Dmel\CG9498 (FI04444p), Drosophila melanogaster

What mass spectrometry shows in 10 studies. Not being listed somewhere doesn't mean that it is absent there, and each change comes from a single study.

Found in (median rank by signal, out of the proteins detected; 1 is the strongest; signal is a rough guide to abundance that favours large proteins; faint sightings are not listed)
- larva [rank 820 of 5100 (2 studies, 770 to 860)]
- whole body [rank 770 of 4300 (2 studies, 460 to 1100)]
- prepupa [rank 1200 of 6900 (1 study)]
- midgut [rank 570 of 1400 (3 studies, 470 to 600)]
- head [rank 1600 of 5300 (3 studies, 1400 to 1800)]

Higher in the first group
- salm knockdown vs wild type, in indirect flight muscles of adult Drosophila melanogaster: 3.5x (n=2)
- heterozygous dilp1 mutation vs mtDNA mutator alone, in whole third instar Drosophila melanogaster larvae: 1.9x (n=4)
- heterozygous tim14 mutation vs mtDNA mutator alone, in whole third instar Drosophila melanogaster larvae: 1.7x (n=4)

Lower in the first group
- POLγ exonuclease-deficient mtDNA mutator vs tamas wild-type control, in whole third instar Drosophila melanogaster larvae: 2.3x (n=4)